Putative zinc metallopeptidase (PA14_62420), Pseudomonas aeruginosa

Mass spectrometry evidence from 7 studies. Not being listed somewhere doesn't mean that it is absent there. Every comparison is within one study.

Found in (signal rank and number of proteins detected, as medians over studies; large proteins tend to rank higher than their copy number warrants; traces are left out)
  cultured cells  rank 1400 of 2600 (6 studies, 770 to 1800)

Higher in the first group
  6 h vs 1 h of growth — Pseudomonas aeruginosa PA14 liquid cultures — 1.8× (n=4)
  10 h vs 1 h of growth — Pseudomonas aeruginosa PA14 liquid cultures — 1.5× (n=4)

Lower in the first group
  10 µM calprotectin vs untreated — Pseudomonas aeruginosa PA14 cells grown in metal-replete chemically defined medium — 4.8× (n=5)
  nutrient-replete growth vs 48 h nitrogen starvation — Pseudomonas aeruginosa UCBPP-PA14 cells in MOPS minimal medium — 3.9× (n=4)